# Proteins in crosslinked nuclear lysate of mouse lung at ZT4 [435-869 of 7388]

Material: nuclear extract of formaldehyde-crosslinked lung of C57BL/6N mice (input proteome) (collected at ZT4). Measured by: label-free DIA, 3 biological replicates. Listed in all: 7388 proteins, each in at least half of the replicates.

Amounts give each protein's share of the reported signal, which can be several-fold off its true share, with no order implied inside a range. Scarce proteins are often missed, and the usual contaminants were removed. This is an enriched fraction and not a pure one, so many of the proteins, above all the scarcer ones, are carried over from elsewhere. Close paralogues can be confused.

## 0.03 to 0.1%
gene,protein,annotated in
Acat1,"Acetyl-CoA acetyltransferase, mitochondrial",mitochondrion
Actr1a,Alpha-centractin,cytoplasm and cytoskeleton
Ahcy,Adenosylhomocysteinase,cytoplasm and melanosome
Atp5po,"ATP synthase peripheral stalk subunit OSCP, mitochondrial",mitochondrion
Atp6v1b2,"V-type proton ATPase subunit B, brain isoform",apical cell membrane and melanosome
Blvrb,Flavin reductase (NADPH),cytoplasm
Cdh1,Cadherin-1,cell junction and adherens junction
Cdh5,Cadherin-5,cell junction and adherens junction
Clta,Clathrin light chain A,cytoplasmic vesicle membrane and membrane
Ctnnb1,Catenin beta-1,cytoplasm and nucleus
Emp2,Epithelial membrane protein 2,Golgi and cell membrane
Esyt1,Extended synaptotagmin-1,endoplasmic reticulum and cell membrane
Fabp3,"Fatty acid-binding protein, heart",cytoplasm
Fabp5,Fatty acid-binding protein 5,cytoplasm and nucleus
Fau,Ubiquitin-like FUBI-ribosomal protein eS30 fusion protein,nucleus and cytoplasm
Fermt2,Fermitin family homolog 2,cytoplasm and cell cortex
Fh,"Fumarate hydratase, mitochondrial",mitochondrion and cytoplasm
Fkbp1a,Peptidyl-prolyl cis-trans isomerase FKBP1A,cytoplasm and cytosol
Fkbp4,Peptidyl-prolyl cis-trans isomerase FKBP4,cytoplasm and cytosol
Fn1,Fibronectin,secreted and extracellular space
Gls2,"Glutaminase liver isoform, mitochondrial",mitochondrion
Gsto1,Glutathione S-transferase omega-1,cytoplasm and cytosol
Hadh,"Hydroxyacyl-coenzyme A dehydrogenase, mitochondrial",mitochondrion and nucleus
Hadhb,"Trifunctional enzyme subunit beta, mitochondrial",mitochondrion and endoplasmic reticulum
Hdgfl2,Hepatoma-derived growth factor-related protein 2,cytoplasm and nucleus
Hint2,Adenosine 5'-monophosphoramidase HINT2,mitochondrion
Immt,MICOS complex subunit Mic60,mitochondrion
Isg15,Ubiquitin-like protein ISG15,cytoplasm and secreted
Itga3,Integrin alpha-3,cell membrane and cell projection
Khdrbs1,"KH domain-containing, RNA-binding, signal transduction-associated protein 1",nucleus and cytoplasm
Lama5,Laminin subunit alpha-5,secreted and extracellular space
Lims1,LIM and senescent cell antigen-like-containing domain protein 1,cell junction and focal adhesion
Mylk,"Myosin light chain kinase, smooth muscle",cytoplasm and cell projection
Myof,Myoferlin,cell membrane and nucleus
Nebl,LIM zinc-binding domain-containing Nebulette,cytoplasm
Nppa,Natriuretic peptides A,secreted and perikaryon
Pabpc1,Polyadenylate-binding protein 1,cytoplasm and stress granule
Pacsin2,Protein kinase C and casein kinase substrate in neurons protein 2,cytoplasm and cytoskeleton
Pc,"Pyruvate carboxylase, mitochondrial",mitochondrion
Pdha1,"Pyruvate dehydrogenase E1 component subunit alpha, somatic form, mitochondrial",mitochondrion
Pdia4,Protein disulfide-isomerase A4,endoplasmic reticulum and melanosome
Pdlim5,PDZ and LIM domain protein 5,postsynaptic density and presynapse
Ppa2,"Inorganic pyrophosphatase 2, mitochondrial",mitochondrion
Ppib,Peptidyl-prolyl cis-trans isomerase B,endoplasmic reticulum and melanosome
Prdx4,Peroxiredoxin-4,cytoplasm and endoplasmic reticulum
Psma6,Proteasome subunit alpha type-6,cytoplasm and nucleus
Psmb1,Proteasome subunit beta type-1,cytoplasm and nucleus
Rps15a,Small ribosomal subunit protein uS8,cytoplasm and nucleus
Rps16,Small ribosomal subunit protein uS9,cytoplasm and nucleus
Rps26,Small ribosomal subunit protein eS26,cytoplasm and cytosol
Rps29,Small ribosomal subunit protein uS14,cytoplasm and cytosol
Rras,Ras-related protein R-Ras,cell membrane
Thbs1,Thrombospondin-1,secreted and cell surface
Tns2,Tensin-2,cell junction and focal adhesion
Tpi1,Triosephosphate isomerase,cytoplasm
Triobp,TRIO and F-actin-binding protein,nucleus and cytoplasm
Ttn,Titin,cytoplasm and nucleus
Tuba4a,Tubulin alpha-4A chain,cytoplasm and cytoskeleton
Ube2i,SUMO-conjugating enzyme UBC9,nucleus and cytoplasm
Ube2z,Ubiquitin-conjugating enzyme E2 Z,cytoplasm and nucleus
Vdac2,Non-selective voltage-gated ion channel VDAC2,mitochondrion and membrane

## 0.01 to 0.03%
gene,name,annotated in
Abcd3,ATP-binding cassette sub-family D member 3,peroxisome
Abi1,Abl interactor 1,cytoplasm and nucleus
Abracl,Costars family protein ABRACL,
Acaca,Acetyl-CoA carboxylase 1,cytoplasm and cytosol
Acads,"Short-chain specific acyl-CoA dehydrogenase, mitochondrial",mitochondrion
Acadsb,"Short/branched chain specific acyl-CoA dehydrogenase, mitochondrial",mitochondrion
Acadvl,"Very long-chain specific acyl-CoA dehydrogenase, mitochondrial",mitochondrion
Acly,ATP-citrate synthase,cytoplasm and cytosol
Acot13,Acyl-coenzyme A thioesterase 13,cytoplasm and cytosol
Actr2,Actin-related protein 2,cytoplasm and cytoskeleton
Add1,Alpha-adducin,cytoplasm and cytoskeleton
Adk,Adenosine kinase,nucleus and cytoplasm
Adsl,Adenylosuccinate lyase,
Afdn,Afadin,cell junction and adherens junction
Agfg1,Arf-GAP domain and FG repeat-containing protein 1,nucleus and cytoplasmic vesicle
Akap12,A-kinase anchor protein 12,cytoplasm and cytoskeleton
Akr1b8,Aldose reductase-related protein 2,cytoplasm
Aldh1a7,"Aldehyde dehydrogenase, cytosolic 1",cytoplasm
Aldh3b1,Aldehyde dehydrogenase family 3 member B1,cell membrane
Anp32b,Acidic leucine-rich nuclear phosphoprotein 32 family member B,nucleus
Anp32e,Acidic leucine-rich nuclear phosphoprotein 32 family member E,cytoplasm and nucleus
Ap2a2,AP-2 complex subunit alpha-2,cell membrane and membrane
Ap2m1,AP-2 complex subunit mu,cell membrane and membrane
Ap2s1,AP-2 complex subunit sigma,cell membrane and membrane
Apoa2,Apolipoprotein A-II,secreted
App,Amyloid-beta precursor protein,cell membrane and membrane
Aqp5,Aquaporin-5,apical cell membrane and cell membrane
Arhgap1,Rho GTPase-activating protein 1,cytoplasm
Arpc1b,Actin-related protein 2/3 complex subunit 1B,cytoplasm and cytoskeleton
Aspn,Asporin,secreted and extracellular space
Atic,Bifunctional purine biosynthesis protein ATIC,cytoplasm and cytosol
Atp1a1,Sodium/potassium-transporting ATPase subunit alpha-1,cell membrane and basolateral cell membrane
Atp1b3,Sodium/potassium-transporting ATPase subunit beta-3,apical cell membrane and basolateral cell membrane
Atp2a2,Sarcoplasmic/endoplasmic reticulum calcium ATPase 2,endoplasmic reticulum and sarcoplasmic reticulum membrane
Atp2a3,Sarcoplasmic/endoplasmic reticulum calcium ATPase 3,endoplasmic reticulum and sarcoplasmic reticulum membrane
Atp5f1c,"ATP synthase F(1) complex subunit gamma, mitochondrial",mitochondrion
Atp6v1e1,V-type proton ATPase subunit E 1,apical cell membrane and cytoplasmic vesicle
B2m,Beta-2-microglobulin,secreted
Bcap31,B-cell receptor-associated protein 31,endoplasmic reticulum
Bin2,Bridging integrator 2,cytoplasm and cell projection
Bphl,Serine hydrolase BPHL,mitochondrion
Btf3,Transcription factor BTF3,cytoplasm and nucleus
Btf3l4,Transcription factor BTF3 homolog 4,
C1qbp,"Complement component 1 Q subcomponent-binding protein, mitochondrial",mitochondrion and nucleus
C3,Complement C3,secreted and cell surface
Ca3,Carbonic anhydrase 3,cytoplasm
Cab39,Calcium-binding protein 39,cytoplasm
Cacybp,Calcyclin-binding protein,nucleus and cytoplasm
Calcrl,Calcitonin gene-related peptide type 1 receptor,cell membrane
Cald1,Caldesmon 1,
Calr,Calreticulin,endoplasmic reticulum and cytoplasm
Calu,Calumenin,endoplasmic reticulum and Golgi
Cand1,Cullin-associated NEDD8-dissociated protein 1,cytoplasm and nucleus
Capns1,Calpain small subunit 1,cytoplasm and cell membrane
Carhsp1,Calcium-regulated heat stable protein 1,cytoplasm and p-body
Casq1,Calsequestrin-1,endoplasmic reticulum and sarcoplasmic reticulum
Cct4,T-complex protein 1 subunit delta,cytoplasm and melanosome
Cct5,T-complex protein 1 subunit epsilon,cytoplasm and cytoskeleton
Cct6a,T-complex protein 1 subunit zeta,cytoplasm
Cct6b,T-complex protein 1 subunit zeta-2,cytoplasm
Cct7,T-complex protein 1 subunit eta,cytoplasm
Cct8,T-complex protein 1 subunit theta,cytoplasm and cytoskeleton
Cd93,Complement component C1q receptor,cell membrane
Cdc42ep1,Cdc42 effector protein 1,endomembrane system and cytoplasm
Cds2,Phosphatidate cytidylyltransferase 2,endoplasmic reticulum
Cgn,Cingulin,cell junction and tight junction
Ckap4,Cytoskeleton-associated protein 4,endoplasmic reticulum and cell membrane
Ckmt2,"Creatine kinase S-type, mitochondrial",mitochondrion
Cldn18,Claudin-18,cell junction and tight junction
Clic1,Chloride intracellular channel protein 1,nucleus and cytoplasm
Cmpk1,UMP-CMP kinase,nucleus and cytoplasm
Cnn2,Calponin-2,
Col1a2,Collagen alpha-2(I) chain,secreted and extracellular space
Copb1,Coatomer subunit beta,cytoplasm and Golgi
Cope,Coatomer subunit epsilon,cytoplasm and Golgi
Coro1b,Coronin-1B,cytoplasm and cytoskeleton
Cox6b1,Cytochrome c oxidase subunit 6B1,mitochondrion
Cpne1,Copine-1,nucleus and cytoplasm
Csnk2a1,Casein kinase II subunit alpha,nucleus
Cstb,Cystatin-B,cytoplasm
Ctsd,Cathepsin D,lysosome and melanosome
Cyc1,"Cytochrome c1, heme protein, mitochondrial",mitochondrion
Cyfip1,Cytoplasmic FMR1-interacting protein 1,cytoplasm and perinuclear region
Dars1,"Aspartate--tRNA ligase, cytoplasmic",cytoplasm
Dbi,Acyl-CoA-binding protein,endoplasmic reticulum and Golgi
Dctn1,Dynactin subunit 1,cytoplasm and cytoskeleton
Ddah2,Putative hydrolase DDAH2,cytoplasm and mitochondrion
Ddost,Dolichyl-diphosphooligosaccharide--protein glycosyltransferase 48 kDa subunit,endoplasmic reticulum
Ddx1,ATP-dependent RNA helicase DDX1,nucleus and cytoplasm
Ddx3x,ATP-dependent RNA helicase DDX3X,cell membrane and nucleus
Dhx9,ATP-dependent RNA helicase A,nucleus and nucleoplasm
Diaph1,Protein diaphanous homolog 1,cell membrane and cell projection
Dlat,"Dihydrolipoyllysine-residue acetyltransferase component of pyruvate dehydrogenase complex, mitochondrial",mitochondrion
Dnaja1,DnaJ homolog subfamily A member 1,membrane and cytoplasm
Dnajb11,DnaJ homolog subfamily B member 11,endoplasmic reticulum
Dnm2,Dynamin-2,cytoplasm and cytoskeleton
Dnpep,Aspartyl aminopeptidase,cytoplasm
Dync1i2,Cytoplasmic dynein 1 intermediate chain 2,cytoplasm and cytoskeleton
Dync1li1,Cytoplasmic dynein 1 light intermediate chain 1,cytoplasm and chromosome
Echs1,"Enoyl-CoA hydratase, mitochondrial",mitochondrion
Ecpas,Proteasome adapter and scaffold protein ECM29,endoplasmic reticulum and endosome
Efhd2,EF-hand domain-containing protein D2,membrane raft
Eif1,Eukaryotic translation initiation factor 1,cytoplasm
Eif3i,Eukaryotic translation initiation factor 3 subunit I,cytoplasm
Eif3j1/Eif3j2,Eukaryotic translation initiation factor 3 subunit J-A,cytoplasm
Eif4a2,Eukaryotic initiation factor 4A-II,
Eloc,Elongin-C,nucleus
Endod1,Endonuclease domain-containing 1 protein,secreted
Ephx1,Epoxide hydrolase 1,microsome membrane and endoplasmic reticulum
Erp44,Endoplasmic reticulum resident protein 44,endoplasmic reticulum
Farp1,"FERM, ARHGEF and pleckstrin domain-containing protein 1",cell membrane and synapse
Fermt3,Fermitin family homolog 3,cell projection and podosome
Flot2,Flotillin-2,cell membrane and membrane
Fus,RNA-binding protein FUS,nucleus
Gdi2,Rab GDP dissociation inhibitor beta,cytoplasm and membrane
Get3,ATPase GET3,cytoplasm and endoplasmic reticulum
Git2,ARF GTPase-activating protein GIT2,
Glod4,Glyoxalase domain-containing protein 4,mitochondrion
Glrx3,Glutaredoxin-3,cytoplasm and cytosol
Gnas,Guanine nucleotide-binding protein G(s) subunit alpha isoforms short,cell membrane
Gnb1,Guanine nucleotide-binding protein G(I)/G(S)/G(T) subunit beta-1,
Gng11,Guanine nucleotide-binding protein G(I)/G(S)/G(O) subunit gamma-11,cell membrane
Gp1bb,Platelet glycoprotein Ib beta chain,membrane
Gpd1,"Glycerol-3-phosphate dehydrogenase [NAD(+)], cytoplasmic",cytoplasm
Gpihbp1,Glycosylphosphatidylinositol-anchored high density lipoprotein-binding protein 1,apical cell membrane and basolateral cell membrane
Grn,Progranulin,secreted and lysosome
Gspt1,Eukaryotic peptide chain release factor GTP-binding subunit ERF3A,
Gstz1,Maleylacetoacetate isomerase,cytoplasm
Gtf3c5,General transcription factor 3C polypeptide 5,nucleus
Gucy1a1,Guanylate cyclase soluble subunit alpha-1,cytoplasm
Gucy1b1,Guanylate cyclase soluble subunit beta-1,cytoplasm
Gyg1,Glycogenin-1,cytoplasm and nucleus
H2ax,Histone H2AX,nucleus and chromosome
Hadha,"Trifunctional enzyme subunit alpha, mitochondrial",mitochondrion
Hdgf,Hepatoma-derived growth factor,nucleus and cytoplasm
Hdhd2,Haloacid dehalogenase-like hydrolase domain-containing protein 2,
Hexim2,Protein HEXIM2,nucleus
Hk1,Hexokinase-1,mitochondrion and cytoplasm
Hnrnpa0,Heterogeneous nuclear ribonucleoprotein A0,nucleus
Hnrnpf,Heterogeneous nuclear ribonucleoprotein F,nucleus and nucleoplasm
Hnrnpm,Heterogeneous nuclear ribonucleoprotein M,nucleus
Hnrnpul2,Heterogeneous nuclear ribonucleoprotein U-like protein 2,nucleus
Hp1bp3,Heterochromatin protein 1-binding protein 3,nucleus and chromosome
Hpcal1,Hippocalcin-like protein 1,membrane
Hsd17b11,Estradiol 17-beta-dehydrogenase 11,endoplasmic reticulum and lipid droplet
Hspa1b,Heat shock 70 kDa protein 1B,cytoplasm and cytoskeleton
Hspa4,Heat shock 70 kDa protein 4,cytoplasm
Hspa9,"Stress-70 protein, mitochondrial",mitochondrion and nucleus
Hspb6,Heat shock protein beta-6,cytoplasm and nucleus
Icam1,Intercellular adhesion molecule 1,membrane
Idh1,Isocitrate dehydrogenase [NADP] cytoplasmic,cytoplasm and cytosol
Idh3b,Isocitrate dehydrogenase,
Igfbp3,Insulin-like growth factor-binding protein 3,secreted
Igfbp7,Insulin-like growth factor-binding protein 7,secreted
Igkc,Immunoglobulin kappa constant,
Itga2b,Integrin alpha-IIb,membrane
Khsrp,Far upstream element-binding protein 2,nucleus and cytoplasm
Kng1,Kininogen-1,secreted and extracellular space
Kpna4,Importin subunit alpha-3,cytoplasm and nucleus
Kpnb1,Importin subunit beta-1,cytoplasm and nucleus
Kras,GTPase KRas,cell membrane and endomembrane system
Lama4,Laminin subunit alpha-4,secreted and extracellular space
Lamb1,Laminin subunit beta-1,secreted and extracellular space
Lamb3,Laminin subunit beta-3,secreted and extracellular space
Lamc2,Laminin subunit gamma-2,secreted and extracellular space
Lamtor5,Ragulator complex protein LAMTOR5,lysosome and cytoplasm
Ldha,L-lactate dehydrogenase A chain,cytoplasm
Lima1,LIM domain and actin-binding protein 1,cytoplasm and cell junction
Limch1,LIM and calponin homology domains-containing protein 1,cytoplasm and cytoskeleton
Lmnb2,Lamin-B2,nucleus
Lrp1,Prolow-density lipoprotein receptor-related protein 1,cell membrane and membrane
Lrpap1,Alpha-2-macroglobulin receptor-associated protein,rough endoplasmic reticulum lumen and endoplasmic reticulum
Lrrc23,Leucine-rich repeat-containing protein 23,cytoplasm and cytoskeleton
Lta4h,Leukotriene A-4 hydrolase,cytoplasm
Ly6c1,Lymphocyte antigen 6C1,cell membrane
Lyz2,Lysozyme C-2,secreted
Macf1,"Microtubule-actin cross-linking factor 1, isoforms 1/2/3/4",cytoplasm and cytoskeleton
Magoh/Magohb,Protein mago nashi homolog,nucleus and cytoplasm
Manf,Mesencephalic astrocyte-derived neurotrophic factor,secreted and endoplasmic reticulum
Maoa,Amine oxidase [flavin-containing] A,mitochondrion
Maob,Amine oxidase [flavin-containing] B,mitochondrion
Map4,Microtubule-associated protein 4,cytoplasm and cytoskeleton
Mapk1,Mitogen-activated protein kinase 1,cytoplasm and cytoskeleton
Mapre1,Microtubule-associated protein RP/EB family member 1,cytoplasm and cytoskeleton
Mapre2,Microtubule-associated protein RP/EB family member 2,cytoplasm and cytoskeleton
Mapt,Microtubule-associated protein tau,cytoplasm and cytosol
Marcks,Myristoylated alanine-rich C-kinase substrate,cell membrane and cytoplasm
Matr3,Matrin-3,nucleus
Mbnl1,Muscleblind-like protein 1,nucleus and cytoplasm
Mbp,Myelin basic protein,myelin membrane and cytoplasm
Mdh1,"Malate dehydrogenase, cytoplasmic",cytoplasm and cytosol
Mecp2,Methyl-CpG-binding protein 2,nucleus
Mfap4,Microfibril-associated glycoprotein 4,secreted and extracellular space
Mme,Neprilysin,cell membrane
Mprip,Myosin phosphatase Rho-interacting protein,cytoplasm and cytoskeleton
Mthfd1,"C-1-tetrahydrofolate synthase, cytoplasmic",cytoplasm
Myo1d,Unconventional myosin-Id,cytoplasm and perikaryon
Myo6,Unconventional myosin-VI,Golgi and nucleus
Myzap,Myocardial zonula adherens protein,cytoplasm and cytoskeleton
Naca,"Nascent polypeptide-associated complex subunit alpha, muscle-specific form",cytoplasm and nucleus
Nap1l1,Nucleosome assembly protein 1-like 1,nucleus and cytoplasm
Nap1l4,Nucleosome assembly protein 1-like 4,nucleus and cytoplasm
Naxd,ATP-dependent (S)-NAD(P)H-hydrate dehydratase,mitochondrion
Ncl,Nucleolin,nucleus and nucleolus
Ndufa13,NADH dehydrogenase [ubiquinone] 1 alpha subcomplex subunit 13,mitochondrion and nucleus
Ndufa4,Cytochrome c oxidase subunit NDUFA4,mitochondrion
Ndufa8,NADH dehydrogenase [ubiquinone] 1 alpha subcomplex subunit 8,mitochondrion
Ndufab1,"Acyl carrier protein, mitochondrial",mitochondrion
Ndufs4,"NADH dehydrogenase [ubiquinone] iron-sulfur protein 4, mitochondrial",mitochondrion
Niban2,Protein Niban 2,cytoplasm and cytosol
Nipsnap2,Protein NipSnap homolog 2,mitochondrion and cytoplasm
Nono,Non-POU domain-containing octamer-binding protein,nucleus and nucleolus
Npnt,Nephronectin,secreted and extracellular space
Nt5c,"5'(3')-deoxyribonucleotidase, cytosolic type",cytoplasm
Nt5e,5'-nucleotidase,cell membrane
Nudc,Nuclear migration protein nudC,cytoplasm and cytoskeleton
Ostf1,Osteoclast-stimulating factor 1,cytoplasm
Otub1,Ubiquitin thioesterase OTUB1,cytoplasm
Pa2g4,Proliferation-associated protein 2G4,cytoplasm and nucleus
Pafah1b2,Platelet-activating factor acetylhydrolase IB subunit alpha2,cytoplasm
Parvb,Beta-parvin,cell junction and focal adhesion
Pcbp1,Poly(rC)-binding protein 1,nucleus and cytoplasm
Pcca,"Propionyl-CoA carboxylase alpha chain, mitochondrial",mitochondrion
Pdcd10,Programmed cell death protein 10,cytoplasm and Golgi
Pdcd6,Programmed cell death protein 6,endoplasmic reticulum and cytoplasmic vesicle
Pdcd6ip,Programmed cell death 6-interacting protein,cytoplasm and cytosol
Pde5a,"cGMP-specific 3',5'-cyclic phosphodiesterase",
Pdhb,"Pyruvate dehydrogenase E1 component subunit beta, mitochondrial",mitochondrion
Pecam1,Platelet endothelial cell adhesion molecule,cell membrane and membrane raft
Pgls,6-phosphogluconolactonase,cytoplasm
Phb1,Prohibitin 1,mitochondrion and nucleus
Phb2,Prohibitin-2,mitochondrion and cytoplasm
Pin1,Peptidyl-prolyl cis-trans isomerase NIMA-interacting 1,nucleus and cytoplasm
Pitpna,Phosphatidylinositol transfer protein alpha isoform,cytoplasm and nucleus
Plek,Pleckstrin,
Plvap,Plasmalemma vesicle-associated protein,cell membrane and membrane
Plxdc2,Plexin domain-containing protein 2,membrane
Pnp,Purine nucleoside phosphorylase,cytoplasm
Ppid,Peptidyl-prolyl cis-trans isomerase D,cytoplasm and nucleus
Ppm1f,Protein phosphatase 1F,
Ppp1ca,Serine/threonine-protein phosphatase PP1-alpha catalytic subunit,cytoplasm and nucleus
Prdx3,"Thioredoxin-dependent peroxide reductase, mitochondrial",mitochondrion and cytoplasm
Prkar1a,cAMP-dependent protein kinase type I-alpha regulatory subunit,cell membrane
Prmt1,Protein arginine N-methyltransferase 1,nucleus and nucleoplasm
Prps2,Ribose-phosphate pyrophosphokinase 2,
Psma1,Proteasome subunit alpha type-1,cytoplasm and nucleus
Psma5,Proteasome subunit alpha type-5,cytoplasm and nucleus
Psmb2,Proteasome subunit beta type-2,cytoplasm and nucleus
Psmc1,26S proteasome regulatory subunit 4,cytoplasm and nucleus
Psmd11,26S proteasome non-ATPase regulatory subunit 11,
Psmd13,26S proteasome non-ATPase regulatory subunit 13,
Psmd2,26S proteasome non-ATPase regulatory subunit 2,
Psmd6,26S proteasome non-ATPase regulatory subunit 6,
Psme2,Proteasome activator complex subunit 2,
Ptgfrn,Prostaglandin F2 receptor negative regulator,endoplasmic reticulum and Golgi
Ptpn11,Tyrosine-protein phosphatase non-receptor type 11,cytoplasm
Pxn,Paxillin,cytoplasm and cytoskeleton
Pygb,"Glycogen phosphorylase, brain form",
Pygm,"Glycogen phosphorylase, muscle form",
Pzp,Pregnancy zone protein,secreted
Rab10,Ras-related protein Rab-10,cytoplasmic vesicle membrane and Golgi
Rab11b,Ras-related protein Rab-11B,recycling endosome membrane and cytoplasmic vesicle
Rab1a,Ras-related protein Rab-1A,Golgi and endoplasmic reticulum
Rab1b,Ras-related protein Rab-1B,cytoplasm and membrane
Rab27a,Ras-related protein Rab-27A,membrane and melanosome
Rab7a,Ras-related protein Rab-7a,cytoplasmic vesicle and phagosome membrane
Rac2,Ras-related C3 botulinum toxin substrate 2,cytoplasm and membrane
Rack1,Small ribosomal subunit protein RACK1,cell membrane and cytoplasm
Rala,Ras-related protein Ral-A,cell membrane and cleavage furrow
Rasip1,Ras-interacting protein 1,cytoplasm and perinuclear region
Rbbp7,Histone-binding protein RBBP7,nucleus
Rbbp9,Serine hydrolase RBBP9,
Rbp1,Retinol-binding protein 1,cytoplasm and lipid droplet
Rbpms,RNA-binding protein with multiple splicing,nucleus and cytoplasm
Rhog,Rho-related GTP-binding protein RhoG,cell membrane
Rpgr,X-linked retinitis pigmentosa GTPase regulator,Golgi and cytoplasm
Rpl10,Large ribosomal subunit protein uL16,cytoplasm
Rpl10a,Large ribosomal subunit protein uL1,cytoplasm
Rpl11,Large ribosomal subunit protein uL5,nucleus and nucleolus
Rpl15,Large ribosomal subunit protein eL15,cytoplasm
Rpl21,Large ribosomal subunit protein eL21,cytoplasm and cytosol
Rpl27,Large ribosomal subunit protein eL27,cytoplasm and cytosol
Rpl29,Large ribosomal subunit protein eL29,cytoplasm
Rpl31,Large ribosomal subunit protein eL31,cytoplasm
Rpl4,Large ribosomal subunit protein uL4,cytoplasm
Rpl6,Large ribosomal subunit protein eL6,cytoplasm and cytosol
Rpl7,Large ribosomal subunit protein uL30,cytoplasm
Rpn1,Dolichyl-diphosphooligosaccharide--protein glycosyltransferase subunit 1,endoplasmic reticulum
Rps13,Small ribosomal subunit protein uS15,cytoplasm and nucleus
Rps23,Small ribosomal subunit protein uS12,cytoplasm and cytosol
Rps25,Small ribosomal subunit protein eS25,cytoplasm
Rps27,Small ribosomal subunit protein eS27,cytoplasm and nucleus
Rps27l,Small ribosomal subunit protein eS27-like,
Rps28,Small ribosomal subunit protein eS28,cytoplasm and cytosol
Rps5,Small ribosomal subunit protein uS7,cytoplasm and nucleus
Rps6,Small ribosomal subunit protein eS6,cytoplasm and nucleus
Rpsa,Small ribosomal subunit protein uS2,cell membrane and cytoplasm
Rrbp1,Ribosome-binding protein 1,endoplasmic reticulum
Rtn3,Reticulon-3,endoplasmic reticulum and Golgi
Sar1b,Small COPII coat GTPase SAR1B,endoplasmic reticulum and Golgi
Sdf2,Stromal cell-derived factor 2,secreted
Sdhb,"Succinate dehydrogenase [ubiquinone] iron-sulfur subunit, mitochondrial",mitochondrion
Sec11a,Signal peptidase complex catalytic subunit SEC11A,endoplasmic reticulum
Sec31a,Protein transport protein Sec31A,cytoplasm and cytoplasmic vesicle
Septin4,Septin-4,cytoplasm and cell projection
Serbp1,SERPINE1 mRNA-binding protein 1,cytoplasm and nucleus
Serpina1c,Alpha-1-antitrypsin 1-3,secreted
Serpinb1a,Leukocyte elastase inhibitor A,secreted and cytoplasm
Serpinb6b,NK13,
Skp1,S-phase kinase-associated protein 1,
Slc25a4,ADP/ATP translocase 1,mitochondrion and membrane
Snd1,Staphylococcal nuclease domain-containing protein 1,cytoplasm and nucleus
Snrpd2,Small nuclear ribonucleoprotein Sm D2,cytoplasm and cytosol
Snx3,Sorting nexin-3,early endosome and cytoplasmic vesicle
Sorbs3,Vinexin,cell junction and focal adhesion
Sord,Sorbitol dehydrogenase,mitochondrion and cell projection
Sp100,Nuclear autoantigen Sp-100,nucleus and pml body
Sparc,SPARC,secreted and extracellular space
Spic,Transcription factor Spi-C,nucleus
Spr,Sepiapterin reductase,cytoplasm
Spta1,"Spectrin alpha chain, erythrocytic 1",cytoplasm and cytoskeleton
Sptb,"Spectrin beta chain, erythrocytic",cytoplasm and cytoskeleton
Sptlc2,Serine palmitoyltransferase 2,endoplasmic reticulum
Sri,Sorcin,cytoplasm and sarcoplasmic reticulum membrane
Srsf1,Serine/arginine-rich splicing factor 1,cytoplasm and nucleus
Srsf6,Serine/arginine-rich splicing factor 6,nucleus
Ssr1,Translocon-associated protein subunit alpha,endoplasmic reticulum
Ssr4,Translocon-associated protein subunit delta,endoplasmic reticulum
St13,Hsc70-interacting protein,cytoplasm
Strn3,Striatin-3,cytoplasm and membrane
Stx4,Syntaxin-4,cell membrane and cell projection
Sucla2,"Succinate--CoA ligase [ADP-forming] subunit beta, mitochondrial",mitochondrion
Sun2,SUN domain-containing protein 2,nucleus and endosome membrane
Supt6h,Transcription elongation factor SPT6,nucleus
Svil,Supervillin,cell membrane and cytoplasm
Syncrip,Heterogeneous nuclear ribonucleoprotein Q,nucleus and nucleoplasm
Synm,Synemin,cytoplasm and cytoskeleton
Tardbp,TAR DNA-binding protein 43,nucleus and cytoplasm
Tbc1d10b,TBC1 domain family member 10B,cytoplasm
Tcp1,T-complex protein 1 subunit alpha,cytoplasm and cytosol
Tf,Serotransferrin,secreted
Tgfb1i1,Transforming growth factor beta-1-induced transcript 1 protein,cell junction and focal adhesion
Thrap3,Thyroid hormone receptor-associated protein 3,nucleus and nucleoplasm
Tmem43,Transmembrane protein 43,endoplasmic reticulum and nucleus
Tmod1,Tropomodulin-1,cytoplasm and cytoskeleton
Tnxb,Tenascin XB,
Tpp1,Tripeptidyl-peptidase 1,lysosome and melanosome
Tra2b,Transformer-2 protein homolog beta,nucleus
Tst,Thiosulfate sulfurtransferase,mitochondrion
Tubb1,Tubulin beta-1 chain,cytoplasm and cytoskeleton
Tubb3,Tubulin beta-3 chain,cytoplasm and cytoskeleton
Tubb4a,Tubulin beta-4A chain,cytoplasm and cytoskeleton
Tubb6,Tubulin beta-6 chain,cytoplasm and cytoskeleton
Tufm,"Elongation factor Tu, mitochondrial",mitochondrion
Twf1,Twinfilin-1,cytoplasm and cytoskeleton
Txndc5,Thioredoxin domain-containing protein 5,endoplasmic reticulum
Uba1,Ubiquitin-like modifier-activating enzyme 1,cytoplasm and mitochondrion
Ube2d3,Ubiquitin-conjugating enzyme E2 D3,cell membrane and endosome membrane
Ugp2,UTP--glucose-1-phosphate uridylyltransferase,cytoplasm
Unc80,Protein unc-80 homolog,cell membrane and cell projection
Uqcrc1,"Cytochrome b-c1 complex subunit 1, mitochondrial",mitochondrion
Uqcrq,Cytochrome b-c1 complex subunit 8,mitochondrion
Uso1,General vesicular transport factor p115,cytoplasm and cytosol
Utrn,Utrophin,
Vamp3,Vesicle-associated membrane protein 3,early endosome membrane and recycling endosome membrane
Vapb,Vesicle-associated membrane protein-associated protein B,endoplasmic reticulum
Vars1,Valine--tRNA ligase,
Vasp,Vasodilator-stimulated phosphoprotein,cytoplasm and cytoskeleton
Vcan,Versican core protein,secreted and extracellular space
Vdac1,Non-selective voltage-gated ion channel VDAC1,mitochondrion and cell membrane
Vps11,Vacuolar protein sorting-associated protein 11 homolog,late endosome membrane and lysosome
Vps29,Vacuolar protein sorting-associated protein 29,cytoplasm and membrane
Vps35,Vacuolar protein sorting-associated protein 35,cytoplasm and membrane
Ybx1,Y-box-binding protein 1,cytoplasm and nucleus